## Trehalose-phosphatase (tps2), Schizosaccharomyces pombe

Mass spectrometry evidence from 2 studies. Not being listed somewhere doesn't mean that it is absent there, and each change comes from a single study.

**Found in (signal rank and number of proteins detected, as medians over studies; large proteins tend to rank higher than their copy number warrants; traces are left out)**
- cultured cells | no. 2200 of 3600 (1 study)

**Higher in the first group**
- Schizosaccharomyces pombe whole-cell lysates; phosphate-free medium for 4 h vs before starvation: 1.7×
- Schizosaccharomyces pombe whole-cell lysates; phosphate-free medium for 8 h vs before starvation: 2.5×
- Schizosaccharomyces pombe whole-cell lysates; phosphate-free medium for 12 h vs before starvation: 2.8×
- Schizosaccharomyces pombe whole-cell lysates; phosphate-free medium for 24 h vs before starvation: 3.1×